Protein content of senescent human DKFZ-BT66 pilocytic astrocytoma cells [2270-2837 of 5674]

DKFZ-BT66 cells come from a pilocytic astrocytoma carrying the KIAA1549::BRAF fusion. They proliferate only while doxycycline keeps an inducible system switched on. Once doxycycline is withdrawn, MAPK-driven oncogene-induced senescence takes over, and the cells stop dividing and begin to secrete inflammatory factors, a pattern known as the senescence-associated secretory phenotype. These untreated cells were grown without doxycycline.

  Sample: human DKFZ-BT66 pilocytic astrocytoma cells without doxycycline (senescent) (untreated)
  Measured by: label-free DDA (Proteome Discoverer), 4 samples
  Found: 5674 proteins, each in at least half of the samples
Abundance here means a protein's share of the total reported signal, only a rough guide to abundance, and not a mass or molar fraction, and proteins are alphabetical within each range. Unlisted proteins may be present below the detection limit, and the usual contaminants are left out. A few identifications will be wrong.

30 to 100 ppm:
gene,protein
AK4,"Adenylate kinase 4, mitochondrial"
AKAP8L,A-kinase anchor protein 8-like
ALDH8A1,2-aminomuconic semialdehyde dehydrogenase
ARL2,ADP-ribosylation factor-like protein 2
ATM,Serine-protein kinase ATM
ATP1B1,Sodium/potassium-transporting ATPase subunit beta-1
BAZ1B,Tyrosine-protein kinase BAZ1B
BCKDK,Branched-chain alpha-ketoacid dehydrogenase kinase
CCN1,CCN family member 1
CETN2,Centrin-2
CIAPIN1,Anamorsin
COX7A2L,"Cytochrome c oxidase subunit 7A2-like, mitochondrial"
CPSF2,Cleavage and polyadenylation specificity factor subunit 2
CRK,Adapter molecule crk
CUL2,Cullin-2
DAG1,Dystroglycan 1
DHX16,Pre-mRNA-splicing factor ATP-dependent RNA helicase DHX16
DIP2B,Disco-interacting protein 2 homolog B
DNAJA3,"DnaJ homolog subfamily A member 3, mitochondrial"
DNAJB4,DnaJ homolog subfamily B member 4
DPYD,Dihydropyrimidine dehydrogenase [NADP(+)]
EFEMP2,EGF-containing fibulin-like extracellular matrix protein 2
ELOB,Elongin-B
EXOSC7,Exosome complex component RRP42
FAM120C,Constitutive coactivator of PPAR-gamma-like protein 2
FAM98A,Protein FAM98A
FARP1,"FERM, ARHGEF and pleckstrin domain-containing protein 1"
FXN,"Frataxin, mitochondrial"
GAR1,H/ACA ribonucleoprotein complex subunit 1
GOLGA5,Golgin subfamily A member 5
GPKOW,G-patch domain and KOW motifs-containing protein
GYG1,Glycogenin-1
HEBP1,Heme-binding protein 1
HIP1R,Huntingtin-interacting protein 1-related protein
HOOK3,Protein Hook homolog 3
HTATSF1,17S U2 SnRNP complex component HTATSF1
ILK,Scaffold protein ILK
ITCH,E3 ubiquitin-protein ligase Itchy homolog
ITGA6,Integrin alpha-6
LOX,Protein-lysine 6-oxidase
LPXN,Leupaxin
LSM7,U6 snRNA-associated Sm-like protein LSm7
LZTS3,Leucine zipper putative tumor suppressor 3
MAP2K2,Dual specificity mitogen-activated protein kinase kinase 2
MAP3K20,Mitogen-activated protein kinase kinase kinase 20
MCC,Colorectal mutant cancer protein
MCCC1,"Methylcrotonoyl-CoA carboxylase subunit alpha, mitochondrial"
MCFD2,Multiple coagulation factor deficiency protein 2
MGAT1,"Alpha-1,3-mannosyl-glycoprotein 2-beta-N-acetylglucosaminyltransferase"
MINPP1,Multiple inositol polyphosphate phosphatase 1
MRPL1,Large ribosomal subunit protein uL1m
MRPL18,Large ribosomal subunit protein uL18m
MRPL4,Large ribosomal subunit protein uL4m
MRPL49,Large ribosomal subunit protein mL49
MRPL9,Large ribosomal subunit protein bL9m
MRPS7,Small ribosomal subunit protein uS7m
MRTO4,mRNA turnover protein 4 homolog
MTHFD2,"Bifunctional methylenetetrahydrofolate dehydrogenase/cyclohydrolase, mitochondrial"
MUC16,Mucin-16
NADK2,"NAD kinase 2, mitochondrial"
NDUFB5,"NADH dehydrogenase [ubiquinone] 1 beta subcomplex subunit 5, mitochondrial"
NEDD8,Ubiquitin-like protein NEDD8
NMES1,Normal mucosa of esophagus-specific gene 1 protein
NRDC,Nardilysin
NUP58,Nucleoporin p58/p45
OGFR,Opioid growth factor receptor
PCCB,"Propionyl-CoA carboxylase beta chain, mitochondrial"
PDE12,"2',5'-phosphodiesterase 12"
PIP4K2A,Phosphatidylinositol 5-phosphate 4-kinase type-2 alpha
PKP4,Plakophilin-4
PLCB3,"1-phosphatidylinositol 4,5-bisphosphate phosphodiesterase beta-3"
POGLUT1,Protein O-glucosyltransferase 1
PPIH,Peptidyl-prolyl cis-trans isomerase H
PPP1R8,Nuclear inhibitor of protein phosphatase 1
RAB27A,Ras-related protein Rab-27A
RAB3GAP1,Rab3 GTPase-activating protein catalytic subunit
RAB9A,Ras-related protein Rab-9A
RFC5,Replication factor C subunit 5
SCAMP4,Secretory carrier-associated membrane protein 4
SERPINE1,Plasminogen activator inhibitor 1
SLC35B2,Adenosine 3'-phospho 5'-phosphosulfate transporter 1
SNW1,SNW domain-containing protein 1
SPCS2,Signal peptidase complex subunit 2
SRSF5,Serine/arginine-rich splicing factor 5
SSH1,Protein phosphatase Slingshot homolog 1
STXBP3,Syntaxin-binding protein 3
SYNPO,Synaptopodin
TBC1D5,TBC1 domain family member 5
TBCE,Tubulin-specific chaperone E
TCIRG1,V-type proton ATPase 116 kDa subunit a 3
THBS2,Thrombospondin-2
TIA1,Cytotoxic granule associated RNA binding protein TIA1
TP53BP2,Apoptosis-stimulating of p53 protein 2
TPM1,Tropomyosin alpha-1 chain
TRIM32,E3 ubiquitin-protein ligase TRIM32
TSG101,Tumor susceptibility gene 101 protein
TSTD1,Thiosulfate:glutathione sulfurtransferase
TTLL12,Tubulin--tyrosine ligase-like protein 12
UBXN7,UBX domain-containing protein 7
UCHL5,Ubiquitin carboxyl-terminal hydrolase isozyme L5
WASHC2A,WASH complex subunit 2A
WASHC5,WASH complex subunit 5
WDR12,Ribosome biogenesis protein WDR12
YIPF5,Protein YIPF5

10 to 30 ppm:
gene_name,description
AASDHPPT,L-aminoadipate-semialdehyde dehydrogenase-phosphopantetheinyl transferase
ABCF2,ATP-binding cassette sub-family F member 2
ABHD16A,Phosphatidylserine lipase ABHD16A
ACACA,Acetyl-CoA carboxylase 1
ACADS,"Short-chain specific acyl-CoA dehydrogenase, mitochondrial"
ACAP2,"Arf-GAP with coiled-coil, ANK repeat and PH domain-containing protein 2"
ACBD5,Acyl-CoA-binding domain-containing protein 5
ACOT1,Acyl-coenzyme A thioesterase 1
ACOT8,Acyl-coenzyme A thioesterase 8
ACTR10,Actin-related protein 10
ACY1,Aminoacylase-1
ADD2,Beta-adducin
ADPRS,ADP-ribosylhydrolase ARH3
ADSL,Adenylosuccinate lyase
AGTRAP,Type-1 angiotensin II receptor-associated protein
AHCYL1,S-adenosylhomocysteine hydrolase-like protein 1
AIFM2,Ferroptosis suppressor protein 1
AKT1S1,Proline-rich AKT1 substrate 1
ALDH4A1,"Delta-1-pyrroline-5-carboxylate dehydrogenase, mitochondrial"
ALG5,Dolichyl-phosphate beta-glucosyltransferase
ANKRD17,Ankyrin repeat domain-containing protein 17
ANLN,Anillin
APOL2,Apolipoprotein L2
ARF5,ADP-ribosylation factor 5
ARFGAP1,ADP-ribosylation factor GTPase-activating protein 1
ARFGAP3,ADP-ribosylation factor GTPase-activating protein 3
ARFGEF1,Brefeldin A-inhibited guanine nucleotide-exchange protein 1
ARHGEF40,Rho guanine nucleotide exchange factor 40
ARMC1,Armadillo repeat-containing protein 1
ARMC10,Armadillo repeat-containing protein 10
ARPC1A,Actin-related protein 2/3 complex subunit 1A
ATAD1,Outer mitochondrial transmembrane helix translocase
ATP6AP1,V-type proton ATPase subunit S1
ATP6AP2,Renin receptor
ATP6V1C1,V-type proton ATPase subunit C 1
ATP6V1H,V-type proton ATPase subunit H
AUH,"Methylglutaconyl-CoA hydratase, mitochondrial"
B4GALT1,"Beta-1,4-galactosyltransferase 1"
B4GAT1,"Beta-1,4-glucuronyltransferase 1"
BAG3,BAG family molecular chaperone regulator 3
BCAM,Basal cell adhesion molecule
BCAP29,B-cell receptor-associated protein 29
BCAS2,Pre-mRNA-splicing factor SPF27
BCKDHA,"2-oxoisovalerate dehydrogenase subunit alpha, mitochondrial"
BCL2L1,Bcl-2-like protein 1
BDH2,Dehydrogenase/reductase SDR family member 6
BET1,BET1 homolog
BPHL,Serine hydrolase BPHL
BRD4,Bromodomain-containing protein 4
BST1,ADP-ribosyl cyclase/cyclic ADP-ribose hydrolase 2
BTAF1,TATA-binding protein-associated factor 172
BTF3L4,Transcription factor BTF3 homolog 4
BTN3A1,Butyrophilin subfamily 3 member A1
BYSL,Bystin
C11orf68,UPF0696 protein C11orf68
C8orf82,UPF0598 protein C8orf82
CAMK1D,Calcium/calmodulin-dependent protein kinase type 1D
CARM1,Histone-arginine methyltransferase CARM1
CARS2,"Probable cysteine--tRNA ligase, mitochondrial"
CBR3,Carbonyl reductase [NADPH] 3
CBX1,Chromobox protein homolog 1
CCDC124,Coiled-coil domain-containing protein 124
CCDC6,Coiled-coil domain-containing protein 6
CCT6B,T-complex protein 1 subunit zeta-2
CD2AP,CD2-associated protein
CD55,Complement decay-accelerating factor
CD70,CD70 antigen
CD93,Complement component C1q receptor
CDK12,Cyclin-dependent kinase 12
CDKN2AIP,CDKN2A-interacting protein
CDS2,Phosphatidate cytidylyltransferase 2
CEBPB,CCAAT/enhancer-binding protein beta
CHLSN,Protein cholesin
CHMP5,Charged multivesicular body protein 5
CHORDC1,Cysteine and histidine-rich domain-containing protein 1
CIAO2B,Cytosolic iron-sulfur assembly component 2B
CLPX,"ATP-dependent clpX-like chaperone, mitochondrial"
CNN1,Calponin-1
CNPY4,Protein canopy homolog 4
COA6,Cytochrome c oxidase assembly factor 6 homolog
COA7,Cytochrome c oxidase assembly factor 7
COG8,Conserved oligomeric Golgi complex subunit 8
COL14A1,Collagen alpha-1(XIV) chain
COPS7A,COP9 signalosome complex subunit 7a
CPNE2,Copine-2
CPSF1,Cleavage and polyadenylation specificity factor subunit 1
CSNK2A2,Casein kinase II subunit alpha'
CSRP2,Cysteine and glycine-rich protein 2
CTSS,Cathepsin S
CUL1,Cullin-1
CUL3,Cullin-3
CWF19L1,CWF19-like protein 1
CXCL5,C-X-C motif chemokine 5
CYBRD1,Plasma membrane ascorbate-dependent reductase CYBRD1
CYP20A1,Cytochrome P450 20A1
CYP51A1,Lanosterol 14-alpha demethylase
CZIB,CXXC motif containing zinc binding protein
DCPS,m7GpppX diphosphatase
DDX50,ATP-dependent RNA helicase DDX50
DDX52,Probable ATP-dependent RNA helicase DDX52
DEGS1,Sphingolipid delta(4)-desaturase DES1
DENND2A,DENN domain-containing protein 2A
DHCR24,Delta(24)-sterol reductase
DHODH,"Dihydroorotate dehydrogenase (quinone), mitochondrial"
DHX38,Pre-mRNA-splicing factor ATP-dependent RNA helicase PRP16
DLG1,Disks large homolog 1
DLGAP5,Disks large-associated protein 5
DNM1,Dynamin-1
DNPH1,5-hydroxymethyl-dUMP N-hydrolase
DOCK6,Dedicator of cytokinesis protein 6
DPP9,Dipeptidyl peptidase 9
DR1,Protein Dr1
DTNA,Dystrobrevin alpha
DYNC2H1,Cytoplasmic dynein 2 heavy chain 1
DYNLT3,Dynein light chain Tctex-type 3
EBNA1BP2,Probable rRNA-processing protein EBP2
EDEM3,ER degradation-enhancing alpha-mannosidase-like protein 3
EEFSEC,Selenocysteine-specific elongation factor
EFR3A,Protein EFR3 homolog A
EGFR,Epidermal growth factor receptor
EIF2B3,Translation initiation factor eIF2B subunit gamma
ELAC2,Zinc phosphodiesterase ELAC protein 2
EMC10,ER membrane protein complex subunit 10
EMC3,ER membrane protein complex subunit 3
EMC4,ER membrane protein complex subunit 4
EOGT,EGF domain-specific O-linked N-acetylglucosamine transferase
EPM2AIP1,EPM2A-interacting protein 1
ERC1,ELKS/Rab6-interacting/CAST family member 1
ERGIC2,Endoplasmic reticulum-Golgi intermediate compartment protein 2
EXOC5,Exocyst complex component 5
EXOSC1,Exosome complex component CSL4
EXOSC10,Exosome complex component 10
EXOSC2,Exosome complex component RRP4
EXOSC3,Exosome complex component RRP40
EXOSC5,Exosome complex component RRP46
EXOSC9,Exosome complex component RRP45
FAM114A2,Protein FAM114A2
FANCI,Fanconi anemia group I protein
FASTKD2,"FAST kinase domain-containing protein 2, mitochondrial"
FBXO22,F-box only protein 22
FILIP1L,Filamin A-interacting protein 1-like
FMR1,Fragile X messenger ribonucleoprotein 1
FRYL,Protein furry homolog-like
FTL,Ferritin light chain
FUNDC2,FUN14 domain-containing protein 2
FUT8,"Alpha-(1,6)-fucosyltransferase"
GADD45GIP1,Large ribosomal subunit protein mL64
GATAD2A,Transcriptional repressor p66-alpha
GCDH,"Glutaryl-CoA dehydrogenase, mitochondrial"
GCLM,Glutamate--cysteine ligase regulatory subunit
GLIPR1,Glioma pathogenesis-related protein 1
GLIPR2,Golgi-associated plant pathogenesis-related protein 1
GLRX5,"Glutaredoxin-related protein 5, mitochondrial"
GLYR1,Cytokine-like nuclear factor N-PAC
GNA13,Guanine nucleotide-binding protein subunit alpha-13
GNAI1,Guanine nucleotide-binding protein G(i) subunit alpha-1
GNE,Bifunctional UDP-N-acetylglucosamine 2-epimerase/N-acetylmannosamine kinase
GNG5,Guanine nucleotide-binding protein G(I)/G(S)/G(O) subunit gamma-5
GOLPH3,Golgi phosphoprotein 3
GOLT1B,Vesicle transport protein GOT1B
GPC1,Glypican-1
GPX7,Glutathione peroxidase 7
GTF2F2,General transcription factor IIF subunit 2
GTF3C3,General transcription factor 3C polypeptide 3
GTF3C4,General transcription factor 3C polypeptide 4
GTPBP4,GTP-binding protein 4
GUF1,"Translation factor GUF1, mitochondrial"
HBS1L,HBS1-like protein
HEATR1,HEAT repeat-containing protein 1
HECTD1,E3 ubiquitin-protein ligase HECTD1
HIF1AN,Hypoxia-inducible factor 1-alpha inhibitor
HIGD2A,"HIG1 domain family member 2A, mitochondrial"
HMGN1,Non-histone chromosomal protein HMG-14
HMOX1,Heme oxygenase 1
HSD17B11,Estradiol 17-beta-dehydrogenase 11
HTRA2,"Serine protease HTRA2, mitochondrial"
IAH1,Isoamyl acetate-hydrolyzing esterase 1 homolog
IFT27,Intraflagellar transport protein 27 homolog
IL13RA2,Interleukin-13 receptor subunit alpha-2
ILKAP,Integrin-linked kinase-associated serine/threonine phosphatase 2C
INTS3,Integrator complex subunit 3
IRAK1,Interleukin-1 receptor-associated kinase 1
ISOC1,Isochorismatase domain-containing protein 1
IST1,IST1 homolog
ITPR2,"Inositol 1,4,5-trisphosphate-gated calcium channel ITPR2"
IWS1,Protein IWS1 homolog
JARID2,Protein Jumonji
JMJD6,Bifunctional arginine demethylase and lysyl-hydroxylase JMJD6
JPT1,Jupiter microtubule associated homolog 1
JPT2,Jupiter microtubule associated homolog 2
KDM2A,Lysine-specific demethylase 2A
KIF1C,Kinesin-like protein KIF1C
KIF23,Kinesin-like protein KIF23
KIF2A,Kinesin-like protein KIF2A
KIRREL1,Kin of IRRE-like protein 1
KPNA1,Importin subunit alpha-5
L3HYPDH,Trans-3-hydroxy-L-proline dehydratase
LAMTOR1,Ragulator complex protein LAMTOR1
LAMTOR3,Ragulator complex protein LAMTOR3
LANCL2,LanC-like protein 2
LARP7,La-related protein 7
LBR,Delta(14)-sterol reductase LBR
LENG9,Leukocyte receptor cluster member 9
LIMD1,LIM domain-containing protein 1
LLGL1,Lethal(2) giant larvae protein homolog 1
LMAN2L,VIP36-like protein
LRRC57,Leucine-rich repeat-containing protein 57
LSM14A,Protein LSM14 homolog A
LSM2,U6 snRNA-associated Sm-like protein LSm2
LSM4,U6 snRNA-associated Sm-like protein LSm4
LSM5,U6 snRNA-associated Sm-like protein LSm5
LUC7L3,Luc7-like protein 3
LYPLA2,Acyl-protein thioesterase 2
MACROD1,ADP-ribose glycohydrolase MACROD1
MAN1A1,"Mannosyl-oligosaccharide 1,2-alpha-mannosidase IA"
MAPK9,Mitogen-activated protein kinase 9
MCMBP,Mini-chromosome maintenance complex-binding protein
MCU,"Calcium uniporter protein, mitochondrial"
MECR,"Enoyl-[acyl-carrier-protein] reductase, mitochondrial"
MEDAG,Mesenteric estrogen-dependent adipogenesis protein
MEPCE,7SK snRNA methylphosphate capping enzyme
METAP2,Methionine aminopeptidase 2
METTL1,tRNA (guanine-N(7)-)-methyltransferase
MFN1,Mitofusin-1
MFN2,Mitofusin-2
MGAT2,"Alpha-1,6-mannosyl-glycoprotein 2-beta-N-acetylglucosaminyltransferase"
MGLL,Monoglyceride lipase
MIX23,Protein MIX23
MLF2,Myeloid leukemia factor 2
MMS19,MMS19 nucleotide excision repair protein homolog
MON2,Protein MON2 homolog
MPI,Mannose-6-phosphate isomerase
MRPL41,Large ribosomal subunit protein mL41
MRPL47,Large ribosomal subunit protein uL29m
MRPL48,Large ribosomal subunit protein mL48
MRPL50,Large ribosomal subunit protein mL50
MRPL58,Large ribosomal subunit protein mL62
MRPS18B,Small ribosomal subunit protein mS40
MRPS23,Small ribosomal subunit protein mS23
MRPS34,Small ribosomal subunit protein mS34
MRPS35,Small ribosomal subunit protein mS35
MRRF,"Ribosome-recycling factor, mitochondrial"
MT-ATP6,ATP synthase F(0) complex subunit a
MTFR1L,Mitochondrial fission regulator 1-like
MTX1,Metaxin-1
MX1,Interferon-induced GTP-binding protein Mx1
MYCBP,c-Myc-binding protein
MYL9,Myosin regulatory light polypeptide 9
MYO18A,Unconventional myosin-XVIIIa
N4BP1,NEDD4-binding protein 1
NAA50,N-alpha-acetyltransferase 50
NCAM1,Neural cell adhesion molecule 1
NDRG3,Protein NDRG3
NDUFA3,NADH dehydrogenase [ubiquinone] 1 alpha subcomplex subunit 3
NDUFA7,NADH dehydrogenase [ubiquinone] 1 alpha subcomplex subunit 7
NDUFAF4,NADH dehydrogenase [ubiquinone] 1 alpha subcomplex assembly factor 4
NDUFB7,NADH dehydrogenase [ubiquinone] 1 beta subcomplex subunit 7
NDUFB8,"NADH dehydrogenase [ubiquinone] 1 beta subcomplex subunit 8, mitochondrial"
NDUFS7,"NADH dehydrogenase [ubiquinone] iron-sulfur protein 7, mitochondrial"
NECAP2,Adaptin ear-binding coat-associated protein 2
NELFB,Negative elongation factor B
NHERF2,Na(+)/H(+) exchange regulatory cofactor NHE-RF2
NIBAN1,Protein Niban 1
NIFK,MKI67 FHA domain-interacting nucleolar phosphoprotein
NIP7,60S ribosome subunit biogenesis protein NIP7 homolog
NIT1,Deaminated glutathione amidase
NKRF,NF-kappa-B-repressing factor
NOL6,Nucleolar protein 6
NOL9,Polynucleotide 5'-hydroxyl-kinase NOL9
NOP9,Nucleolar protein 9
NRBP1,Nuclear receptor-binding protein
NRM,Nurim
NT5C2,Cytosolic purine 5'-nucleotidase
NUDCD1,NudC domain-containing protein 1
NUDT9,"ADP-ribose pyrophosphatase, mitochondrial"
NUP210,Nuclear pore membrane glycoprotein 210
OAS3,2'-5'-oligoadenylate synthase 3
ODR4,Protein odr-4 homolog
OGA,Protein O-GlcNAcase
OPTN,Optineurin
P4HTM,Transmembrane prolyl 4-hydroxylase
PAFAH1B3,Platelet-activating factor acetylhydrolase IB subunit alpha1
PAIP1,Polyadenylate-binding protein-interacting protein 1
PAXX,Protein PAXX
PBDC1,Protein PBDC1
PCBP3,Poly(rC)-binding protein 3
PCCA,"Propionyl-CoA carboxylase alpha chain, mitochondrial"
PCDHGB1,Protocadherin gamma-B1
PCM1,Pericentriolar material 1 protein
PGM2L1,"Glucose 1,6-bisphosphate synthase"
PHF5A,PHD finger-like domain-containing protein 5A
PHIP,PH-interacting protein
PI4KA,Phosphatidylinositol 4-kinase alpha
PID1,"PTB-containing, cubilin and LRP1-interacting protein"
PIP4P2,"Type 2 phosphatidylinositol 4,5-bisphosphate 4-phosphatase"
PITPNA,Phosphatidylinositol transfer protein alpha isoform
PLCD1,"1-phosphatidylinositol 4,5-bisphosphate phosphodiesterase delta-1"
PLPBP,Pyridoxal phosphate homeostasis protein
PMM2,Phosphomannomutase 2
PMVK,Phosphomevalonate kinase
POGLUT2,Protein O-glucosyltransferase 2
POLD1,DNA polymerase delta catalytic subunit
POLDIP2,Polymerase delta-interacting protein 2
POLR2E,"DNA-directed RNA polymerases I, II, and III subunit RPABC1"
PPFIA1,Liprin-alpha-1
PPIL1,Peptidyl-prolyl cis-trans isomerase-like 1
PPIL4,Peptidyl-prolyl cis-trans isomerase-like 4
PPM1F,Protein phosphatase 1F
PPP1CC,Serine/threonine-protein phosphatase PP1-gamma catalytic subunit
PPP1R12C,Protein phosphatase 1 regulatory subunit 12C
PPP4R1,Serine/threonine-protein phosphatase 4 regulatory subunit 1
PPP4R2,Serine/threonine-protein phosphatase 4 regulatory subunit 2
PPP4R3A,Serine/threonine-protein phosphatase 4 regulatory subunit 3A
PPP6C,Serine/threonine-protein phosphatase 6 catalytic subunit
PRC1,Protein regulator of cytokinesis 1
PRKCA,Protein kinase C alpha type
PRPF3,U4/U6 small nuclear ribonucleoprotein Prp3
PRPF38A,Pre-mRNA-splicing factor 38A
PSMD10,26S proteasome non-ATPase regulatory subunit 10
PSME4,Proteasome activator complex subunit 4
PTBP3,Polypyrimidine tract-binding protein 3
PTCD3,Small ribosomal subunit protein mS39
PTPRE,Receptor-type tyrosine-protein phosphatase epsilon
PTRH2,"Peptidyl-tRNA hydrolase 2, mitochondrial"
PVR,Poliovirus receptor
PYCR1,"Pyrroline-5-carboxylate reductase 1, mitochondrial"
QRICH1,Transcriptional regulator QRICH1
RAB12,Ras-related protein Rab-12
RABGAP1,Rab GTPase-activating protein 1
RABGGTA,Geranylgeranyl transferase type-2 subunit alpha
RALA,Ras-related protein Ral-A
RAP1GDS1,Rap1 GTPase-GDP dissociation stimulator 1
RASA1,Ras GTPase-activating protein 1
RBM12B,RNA-binding protein 12B
RBPJ,Recombining binding protein suppressor of hairless
RBX1,E3 ubiquitin-protein ligase RBX1
RHEB,GTP-binding protein Rheb
RHOG,Rho-related GTP-binding protein RhoG
RHOT1,Mitochondrial Rho GTPase 1
RIC8A,Chaperone Ric-8A
RIDA,2-iminobutanoate/2-iminopropanoate deaminase
RIF1,Telomere-associated protein RIF1
RNF20,E3 ubiquitin-protein ligase BRE1A
RNF40,E3 ubiquitin-protein ligase BRE1B
RRM2B,Ribonucleoside-diphosphate reductase subunit M2 B
RRP12,RRP12-like protein
RRS1,Ribosome biogenesis regulatory protein homolog
RSL1D1,Ribosomal L1 domain-containing protein 1
RTF1,RNA polymerase-associated protein RTF1 homolog
RUFY1,RUN and FYVE domain-containing protein 1
SAFB2,Scaffold attachment factor B2
SAP30BP,SAP30-binding protein
SASH1,SAM and SH3 domain-containing protein 1
SCAF8,SR-related and CTD-associated factor 8
SDC4,Syndecan-4
SDHC,"Succinate dehydrogenase cytochrome b560 subunit, mitochondrial"
SDR39U1,Epimerase family protein SDR39U1
SEC24B,Protein transport protein Sec24B
SEPTIN10,Septin-10
SERPINB8,Serpin B8
SERPINB9,Serpin B9
SF3B5,Splicing factor 3B subunit 5
SF3B6,Splicing factor 3B subunit 6
SGPL1,Sphingosine-1-phosphate lyase 1
SIAE,Sialate O-acetylesterase
SIRT1,NAD-dependent protein deacetylase sirtuin-1
SKIC3,Superkiller complex protein 3
SLAIN2,SLAIN motif-containing protein 2
SLC12A2,Solute carrier family 12 member 2
SLC16A1,Monocarboxylate transporter 1
SLC25A10,Mitochondrial dicarboxylate carrier
SLC2A1,"Solute carrier family 2, facilitated glucose transporter member 1"
SLC35A4,SLC35A4 upstream open reading frame protein
SLC35E1,Solute carrier family 35 member E1
SLC38A10,Solute carrier family 38 member 10
SLC49A4,Solute carrier family 49 member 4
SLC4A7,Sodium bicarbonate cotransporter 3
SMARCB1,SWI/SNF-related matrix-associated actin-dependent regulator of chromatin subfamily B member 1
SNRNP27,U4/U6.U5 small nuclear ribonucleoprotein 27 kDa protein
SNRPB2,U2 small nuclear ribonucleoprotein B''
SNX18,Sorting nexin-18
SPECC1L,Cytospin-A
SPEN,Msx2-interacting protein
SPOCK1,Testican-1
SRA1,Steroid receptor RNA activator 1
SRPX,Sushi repeat-containing protein SRPX
STAM,Signal transducing adapter molecule 1
STAMBPL1,AMSH-like protease
STK10,Serine/threonine-protein kinase 10
STRN,Striatin
STRN3,Striatin-3
STRN4,Striatin-4
STX16,Syntaxin-16
STX7,Syntaxin-7
SYMPK,Symplekin
SYNE3,Nesprin-3
SYNJ2,Synaptojanin-2
SYNJ2BP,Synaptojanin-2-binding protein
SYNRG,Synergin gamma
TAF6,Transcription initiation factor TFIID subunit 6
TASOR,Protein TASOR
TAX1BP3,Tax1-binding protein 3
TBCD,Tubulin-specific chaperone D
TBL3,Transducin beta-like protein 3
TERT,Telomerase reverse transcriptase
TES,Testin
TEX10,Testis-expressed protein 10
TGFB1I1,Transforming growth factor beta-1-induced transcript 1 protein
THG1L,Probable tRNA(His) guanylyltransferase
THUMPD1,THUMP domain-containing protein 1
TIMM8A,Mitochondrial import inner membrane translocase subunit Tim8 A
TKFC,Triokinase/FMN cyclase
TLE3,Transducin-like enhancer protein 3
TMED1,Transmembrane emp24 domain-containing protein 1
TMEM14C,Transmembrane protein 14C
TMEM256,Transmembrane protein 256
TMEM30A,Cell cycle control protein 50A
TMEM87A,Transmembrane protein 87A
TMF1,TATA element modulatory factor
TMT1A,Thiol S-methyltransferase TMT1A
TNFRSF10B,Tumor necrosis factor receptor superfamily member 10B
TNFRSF11B,Tumor necrosis factor receptor superfamily member 11B
TNPO3,Transportin-3
TOR1B,Torsin-1B
TREX1,Three-prime repair exonuclease 1
TRMT112,Multifunctional methyltransferase subunit TRM112-like protein
TRRAP,Transformation/transcription domain-associated protein
TSR1,Pre-rRNA-processing protein TSR1 homolog
TWSG1,Twisted gastrulation protein homolog 1
TXN2,"Thioredoxin, mitochondrial"
UBR5,E3 ubiquitin-protein ligase UBR5
UBTF,Nucleolar transcription factor 1
UBXN4,UBX domain-containing protein 4
UBXN6,UBX domain-containing protein 6
UFM1,Ubiquitin-fold modifier 1
UFSP2,Ufm1-specific protease 2
UQCR10,Cytochrome b-c1 complex subunit 9
USP11,Ubiquitin carboxyl-terminal hydrolase 11
USP8,Ubiquitin carboxyl-terminal hydrolase 8
UTP15,U3 small nucleolar RNA-associated protein 15 homolog
VPS28,Vacuolar protein sorting-associated protein 28 homolog
VPS45,Vacuolar protein sorting-associated protein 45
VPS4A,Vacuolar protein sorting-associated protein 4A
VTA1,Vacuolar protein sorting-associated protein VTA1 homolog
VWA8,von Willebrand factor A domain-containing protein 8
WAPL,Wings apart-like protein homolog
WARS2,"Tryptophan--tRNA ligase, mitochondrial"
WBP11,WW domain-binding protein 11
WDR11,WD repeat-containing protein 11
WDR26,WD repeat-containing protein 26
WDR74,WD repeat-containing protein 74
WDR77,Methylosome protein WDR77
WDR82,WD repeat-containing protein 82
WTAP,Pre-mRNA-splicing regulator WTAP
XRN1,5'-3' exoribonuclease 1
YAP1,Transcriptional coactivator YAP1
YIF1B,Protein YIF1B
YKT6,Synaptobrevin homolog YKT6
ZC3H13,Zinc finger CCCH domain-containing protein 13
ZC3H18,Zinc finger CCCH domain-containing protein 18
ZC3HC1,Zinc finger C3HC-type protein 1
ZCCHC8,Zinc finger CCHC domain-containing protein 8
ZGPAT,Zinc finger CCCH-type with G patch domain-containing protein
ZNF318,Zinc finger protein 318